Cer 20:1;O2/22:0

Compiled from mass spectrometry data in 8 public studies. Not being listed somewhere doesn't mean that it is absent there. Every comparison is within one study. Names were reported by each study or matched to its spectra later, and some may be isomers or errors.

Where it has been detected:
- blood plasma (Mus musculus)  3 studies
- blood plasma (Homo sapiens)  2 studies
- whole body (Haemonchus contortus)  1 study
- subcutaneous adipose tissue (Homo sapiens)  1 study
- visceral adipose tissue (Homo sapiens)  1 study
- heart (Mus musculus)  1 study
- heart ventricle (Mus musculus)  1 study

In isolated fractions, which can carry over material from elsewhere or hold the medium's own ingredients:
- kidney cortex, mitochondria (Rattus norvegicus)  1 study

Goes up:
- streptozotocin-induced diabetes (16 weeks) vs non-diabetic vehicle, in blood plasma of adult male FVB/NJ mice: 1.6× (n=6)